Cdc14b (Dual specificity protein phosphatase CDC14B) in Mus musculus [Q6PFY9]

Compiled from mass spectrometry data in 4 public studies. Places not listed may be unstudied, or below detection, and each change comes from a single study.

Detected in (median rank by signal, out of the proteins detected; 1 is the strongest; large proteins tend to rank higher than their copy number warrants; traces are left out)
peritoneal fluid — no. 76 of 160 (1 study)
testis — no. 5300 of 8400 (1 study)

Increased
sorted male germ cells from mouse testis | zygotene vs leptotene spermatocytes | quantified only in Zygotene (n=3)

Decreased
sorted male germ cells from mouse testis | early pachytene vs zygotene spermatocytes | 1.5-fold (n=3)
testes of adult mice | Mov10l1 conditional knockout vs littermate control | quantified only in Control (n=5)